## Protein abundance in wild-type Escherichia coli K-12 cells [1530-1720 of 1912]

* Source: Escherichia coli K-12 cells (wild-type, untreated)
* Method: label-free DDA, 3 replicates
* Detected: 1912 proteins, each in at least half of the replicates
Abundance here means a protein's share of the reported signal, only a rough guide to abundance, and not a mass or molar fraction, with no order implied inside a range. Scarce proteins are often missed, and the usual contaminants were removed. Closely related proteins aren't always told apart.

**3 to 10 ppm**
{"symbol": "adiC", "protein name": "Arginine/agmatine antiporter"}
{"symbol": "allE", "protein name": "(S)-ureidoglycine aminohydrolase"}
{"symbol": "ampC", "protein name": "Beta-lactamase"}
{"symbol": "apaH", "protein name": "Bis(5'-nucleosyl)-tetraphosphatase [symmetrical]"}
{"symbol": "argR", "protein name": "Arginine repressor"}
{"symbol": "aroF", "protein name": "Phospho-2-dehydro-3-deoxyheptonate aldolase, Tyr-sensitive"}
{"symbol": "aroL", "protein name": "Shikimate kinase 2"}
{"symbol": "artQ", "protein name": "Arginine ABC transporter permease protein ArtQ"}
{"symbol": "astC", "protein name": "Succinylornithine transaminase"}
{"symbol": "baeR", "protein name": "Transcriptional regulatory protein BaeR"}
{"symbol": "bdcR", "protein name": "HTH-type transcriptional repressor BdcR"}
{"symbol": "betA", "protein name": "Oxygen-dependent choline dehydrogenase"}
{"symbol": "birA", "protein name": "Bifunctional ligase/repressor BirA"}
{"symbol": "btsR", "protein name": "Transcriptional regulatory protein BtsR"}
{"symbol": "chaA", "protein name": "Sodium-potassium/proton antiporter ChaA"}
{"symbol": "chbB", "protein name": "PTS system N,N'-diacetylchitobiose-specific EIIB component"}
{"symbol": "cmoM", "protein name": "tRNA 5-carboxymethoxyuridine methyltransferase"}
{"symbol": "cobS", "protein name": "Adenosylcobinamide-GDP ribazoletransferase"}
{"symbol": "cobT", "protein name": "Nicotinate-nucleotide--dimethylbenzimidazole phosphoribosyltransferase"}
{"symbol": "cohE", "protein name": "Prophage repressor CohE"}
{"symbol": "comR", "protein name": "HTH-type transcriptional repressor ComR"}
{"symbol": "csdA", "protein name": "Cysteine desulfurase CsdA"}
{"symbol": "cspG", "protein name": "Cold shock-like protein CspG"}
{"symbol": "cyaA", "protein name": "Adenylate cyclase"}
{"symbol": "cysP", "protein name": "Thiosulfate-binding protein"}
{"symbol": "cytR", "protein name": "HTH-type transcriptional repressor CytR"}
{"symbol": "dacB", "protein name": "D-alanyl-D-alanine carboxypeptidase DacB"}
{"symbol": "dcm", "protein name": "DNA-cytosine methyltransferase"}
{"symbol": "dcuR", "protein name": "Transcriptional regulatory protein DcuR"}
{"symbol": "dcuS", "protein name": "Sensor histidine kinase DcuS"}
{"symbol": "deoR", "protein name": "Deoxyribose operon repressor"}
{"symbol": "dgcP", "protein name": "Diguanylate cyclase DgcP"}
{"symbol": "dmlA", "protein name": "D-malate dehydrogenase [decarboxylating]"}
{"symbol": "dnaE", "protein name": "DNA polymerase III subunit alpha"}
{"symbol": "dnaG", "protein name": "DNA primase"}
{"symbol": "dnaQ", "protein name": "DNA polymerase III subunit epsilon"}
{"symbol": "dppF", "protein name": "Dipeptide transport ATP-binding protein DppF"}
{"symbol": "dsdX", "protein name": "D-serine transporter DsdX"}
{"symbol": "efeO", "protein name": "Iron uptake system component EfeO"}
{"symbol": "elaA", "protein name": "Protein ElaA"}
{"symbol": "emtA", "protein name": "Endo-type membrane-bound lytic murein transglycosylase A"}
{"symbol": "epmA", "protein name": "Elongation factor P--(R)-beta-lysine ligase"}
{"symbol": "eutC", "protein name": "Ethanolamine ammonia-lyase small subunit"}
{"symbol": "fadJ", "protein name": "Fatty acid oxidation complex subunit alpha"}
{"symbol": "fecA", "protein name": "Fe(3+) dicitrate transport protein FecA"}
{"symbol": "fhuA", "protein name": "Ferrichrome outer membrane transporter/phage receptor"}
{"symbol": "flgN", "protein name": "Flagella synthesis protein FlgN"}
{"symbol": "flhE", "protein name": "Flagellar protein FlhE"}
{"symbol": "flxA", "protein name": "Protein FlxA"}
{"symbol": "focA", "protein name": "Formate channel FocA"}
{"symbol": "frmB", "protein name": "S-formylglutathione hydrolase FrmB"}
{"symbol": "frmR", "protein name": "Transcriptional repressor FrmR"}
{"symbol": "fucU", "protein name": "L-fucose mutarotase"}
{"symbol": "fumB", "protein name": "Fumarate hydratase class I, anaerobic"}
{"symbol": "gcd", "protein name": "Quinoprotein glucose dehydrogenase"}
{"symbol": "gcvA", "protein name": "Glycine cleavage system transcriptional activator"}
{"symbol": "gcvH", "protein name": "Glycine cleavage system H protein"}
{"symbol": "ggaR", "protein name": "HTH-type transcriptional regulator GgaR"}
{"symbol": "gltL", "protein name": "Glutamate/aspartate import ATP-binding protein GltL"}
{"symbol": "gnsA", "protein name": "Protein GnsA"}
{"symbol": "greB", "protein name": "Transcription elongation factor GreB"}
{"symbol": "hemA", "protein name": "Glutamyl-tRNA reductase"}
{"symbol": "hha", "protein name": "Hemolysin expression-modulating protein Hha"}
{"symbol": "htrL", "protein name": "Protein HtrL"}
{"symbol": "hyaA", "protein name": "Hydrogenase-1 small chain"}
{"symbol": "hypB", "protein name": "Hydrogenase maturation factor HypB"}
{"symbol": "hypE", "protein name": "Carbamoyl dehydratase HypE"}
{"symbol": "katE", "protein name": "Catalase HPII"}
{"symbol": "kup", "protein name": "Low affinity potassium transport system protein Kup"}
{"symbol": "leuC", "protein name": "3-isopropylmalate dehydratase large subunit"}
{"symbol": "lipB", "protein name": "Octanoyltransferase"}
{"symbol": "lysA", "protein name": "Diaminopimelate decarboxylase"}
{"symbol": "mcrB", "protein name": "Type IV methyl-directed restriction enzyme EcoKMcrB subunit"}
{"symbol": "menA", "protein name": "1,4-dihydroxy-2-naphthoate octaprenyltransferase"}
{"symbol": "menD", "protein name": "2-succinyl-5-enolpyruvyl-6-hydroxy-3-cyclohexene-1-carboxylate synthase"}
{"symbol": "metN", "protein name": "Methionine import ATP-binding protein MetN"}
{"symbol": "mioC", "protein name": "Protein MioC"}
{"symbol": "mltG", "protein name": "Endolytic murein transglycosylase"}
{"symbol": "mobA", "protein name": "Molybdenum cofactor guanylyltransferase"}
{"symbol": "mrdA", "protein name": "Peptidoglycan D,D-transpeptidase MrdA"}
{"symbol": "mrdB", "protein name": "Peptidoglycan glycosyltransferase MrdB"}
{"symbol": "msyB", "protein name": "Acidic protein MsyB"}
{"symbol": "mtgA", "protein name": "Biosynthetic peptidoglycan transglycosylase"}
{"symbol": "murQ", "protein name": "N-acetylmuramic acid 6-phosphate etherase"}
{"symbol": "mutL", "protein name": "DNA mismatch repair protein MutL"}
{"symbol": "nei", "protein name": "Endonuclease 8"}
{"symbol": "nikR", "protein name": "Nickel-responsive regulator"}
{"symbol": "nlpA", "protein name": "Lipoprotein 28"}
{"symbol": "nsrR", "protein name": "HTH-type transcriptional repressor NsrR"}
{"symbol": "nudB", "protein name": "Dihydroneopterin triphosphate diphosphatase"}
{"symbol": "nudC", "protein name": "NAD-capped RNA hydrolase NudC"}
{"symbol": "nupG", "protein name": "Nucleoside permease NupG"}
{"symbol": "oppD", "protein name": "Oligopeptide transport ATP-binding protein OppD"}
{"symbol": "paaX", "protein name": "Transcriptional repressor PaaX"}
{"symbol": "panE", "protein name": "2-dehydropantoate 2-reductase"}
{"symbol": "pdxI", "protein name": "Pyridoxine 4-dehydrogenase"}
{"symbol": "phoB", "protein name": "Phosphate regulon transcriptional regulatory protein PhoB"}
{"symbol": "potC", "protein name": "Spermidine/putrescine transport system permease protein PotC"}
{"symbol": "poxB", "protein name": "Pyruvate dehydrogenase [ubiquinone]"}
{"symbol": "proY", "protein name": "Proline-specific permease ProY"}
{"symbol": "purE", "protein name": "N5-carboxyaminoimidazole ribonucleotide mutase"}
{"symbol": "puuR", "protein name": "HTH-type transcriptional regulator PuuR"}
{"symbol": "pxpB", "protein name": "5-oxoprolinase subunit B"}
{"symbol": "radA", "protein name": "DNA repair protein RadA"}
{"symbol": "ratB", "protein name": "UPF0125 protein RatB"}
{"symbol": "rbn", "protein name": "Ribonuclease BN"}
{"symbol": "recB", "protein name": "RecBCD enzyme subunit RecB"}
{"symbol": "rep", "protein name": "ATP-dependent DNA helicase Rep"}
{"symbol": "rffH", "protein name": "Glucose-1-phosphate thymidylyltransferase 2"}
{"symbol": "rimL", "protein name": "Ribosomal-protein-serine acetyltransferase"}
{"symbol": "rlmA", "protein name": "23S rRNA (guanine(745)-N(1))-methyltransferase"}
{"symbol": "rmuC", "protein name": "DNA recombination protein RmuC"}
{"symbol": "rnhA", "protein name": "Ribonuclease HI"}
{"symbol": "rppH", "protein name": "RNA pyrophosphohydrolase"}
{"symbol": "rraB", "protein name": "Regulator of ribonuclease activity B"}
{"symbol": "rsmF", "protein name": "Ribosomal RNA small subunit methyltransferase F"}
{"symbol": "rsxG", "protein name": "Ion-translocating oxidoreductase complex subunit G"}
{"symbol": "sapA", "protein name": "Probable ABC transporter periplasmic-binding protein SapA"}
{"symbol": "sbcC", "protein name": "Nuclease SbcCD subunit C"}
{"symbol": "sodC", "protein name": "Superoxide dismutase [Cu-Zn]"}
{"symbol": "syd", "protein name": "Protein Syd"}
{"symbol": "tabA", "protein name": "Toxin-antitoxin biofilm protein TabA"}
{"symbol": "tolR", "protein name": "Tol-Pal system protein TolR"}
{"symbol": "treR", "protein name": "HTH-type transcriptional regulator TreR"}
{"symbol": "tsuA", "protein name": "Thiosulfate transporter TsuA"}
{"symbol": "tus", "protein name": "DNA replication terminus site-binding protein"}
{"symbol": "tyrA", "protein name": "T-protein"}
{"symbol": "ulaR", "protein name": "HTH-type transcriptional regulator UlaR"}
{"symbol": "uppP", "protein name": "Undecaprenyl-diphosphatase"}
{"symbol": "uvrC", "protein name": "UvrABC system protein C"}
{"symbol": "uxuR", "protein name": "Uxu operon transcriptional regulator"}
{"symbol": "waaA", "protein name": "3-deoxy-D-manno-octulosonic acid transferase"}
{"symbol": "waaB", "protein name": "Lipopolysaccharide 1,6-galactosyltransferase"}
{"symbol": "waaC", "protein name": "Lipopolysaccharide heptosyltransferase 1"}
{"symbol": "waaJ", "protein name": "Lipopolysaccharide 1,2-glucosyltransferase"}
{"symbol": "waaL", "protein name": "O-antigen ligase"}
{"symbol": "waaO", "protein name": "Lipopolysaccharide glucosyltransferase WaaO"}
{"symbol": "waaY", "protein name": "Lipopolysaccharide core heptose(II) kinase WaaY"}
{"symbol": "xanQ", "protein name": "Xanthine permease XanQ"}
{"symbol": "xylA", "protein name": "Xylose isomerase"}
{"symbol": "yacL", "protein name": "UPF0231 protein YacL"}
{"symbol": "yahJ", "protein name": "Uncharacterized protein YahJ"}
{"symbol": "yahO", "protein name": "Uncharacterized protein YahO"}
{"symbol": "yaiI", "protein name": "UPF0178 protein YaiI"}
{"symbol": "ybbA", "protein name": "Uncharacterized ABC transporter ATP-binding protein YbbA"}
{"symbol": "ybhK", "protein name": "Putative gluconeogenesis factor"}
{"symbol": "ybiV", "protein name": "Sugar phosphatase YbiV"}
{"symbol": "ycaC", "protein name": "Probable hydrolase YcaC"}
{"symbol": "ycaR", "protein name": "UPF0434 protein YcaR"}
{"symbol": "ycgL", "protein name": "Protein YcgL"}
{"symbol": "ycgM", "protein name": "Oxaloacetate tautomerase YcgM"}
{"symbol": "yciH", "protein name": "Uncharacterized protein YciH"}
{"symbol": "ydbH", "protein name": "Probable phospholipid transport protein YdbH"}
{"symbol": "ydiK", "protein name": "Putative transport protein YdiK"}
{"symbol": "yeaO", "protein name": "Uncharacterized protein YeaO"}
{"symbol": "yebG", "protein name": "Uncharacterized protein YebG"}
{"symbol": "yedF", "protein name": "Putative sulfur carrier protein YedF"}
{"symbol": "yedI", "protein name": "Inner membrane protein YedI"}
{"symbol": "yegD", "protein name": "Uncharacterized chaperone protein YegD"}
{"symbol": "yeiR", "protein name": "Zinc chaperone YeiR"}
{"symbol": "yejA", "protein name": "Uncharacterized protein YejA"}
{"symbol": "ygbA", "protein name": "Uncharacterized protein YgbA"}
{"symbol": "ygbI", "protein name": "Uncharacterized HTH-type transcriptional regulator YgbI"}
{"symbol": "ygfX", "protein name": "Inner membrane protein YgfX"}
{"symbol": "yggU", "protein name": "UPF0235 protein YggU"}
{"symbol": "yhdP", "protein name": "Intermembrane phospholipid transporter YhdP"}
{"symbol": "yiaJ", "protein name": "DNA-binding transcriptional repressor YiaJ"}
{"symbol": "yigI", "protein name": "Medium/long-chain acyl-CoA thioesterase YigI"}
{"symbol": "yiiQ", "protein name": "Uncharacterized protein YiiQ"}
{"symbol": "yjbQ", "protein name": "UPF0047 protein YjbQ"}
{"symbol": "yjjG", "protein name": "Pyrimidine 5'-nucleotidase YjjG"}
{"symbol": "yjjX", "protein name": "Inosine/xanthosine triphosphatase"}
{"symbol": "ynaI", "protein name": "Low conductance mechanosensitive channel YnaI"}
{"symbol": "yniB", "protein name": "Uncharacterized protein YniB"}
{"symbol": "ynjH", "protein name": "Uncharacterized protein YnjH"}
{"symbol": "ypdB", "protein name": "Transcriptional regulatory protein YpdB"}
{"symbol": "ypfH", "protein name": "Esterase YpfH"}
{"symbol": "yqeF", "protein name": "Probable acetyl-CoA acetyltransferase"}
{"symbol": "yqeG", "protein name": "Inner membrane transport protein YqeG"}
{"symbol": "yqjE", "protein name": "Inner membrane protein YqjE"}
{"symbol": "yraQ", "protein name": "UPF0718 protein YraQ"}
{"symbol": "yraR", "protein name": "Putative NAD(P)-binding protein YraR"}
{"symbol": "yrbL", "protein name": "Uncharacterized protein YrbL"}
{"symbol": "yrdD", "protein name": "Uncharacterized protein YrdD"}
{"symbol": "ytfQ", "protein name": "Galactofuranose-binding protein YtfQ"}

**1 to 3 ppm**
{"gene": "agaR", "description": "Putative aga operon transcriptional repressor"}
{"gene": "ampD", "description": "1,6-anhydro-N-acetylmuramyl-L-alanine amidase AmpD"}
{"gene": "dtpB", "description": "Dipeptide and tripeptide permease B"}
{"gene": "ebgR", "description": "HTH-type transcriptional regulator EbgR"}
{"gene": "paeA", "description": "Polyamine export protein"}
{"gene": "ubiX", "description": "Flavin prenyltransferase UbiX"}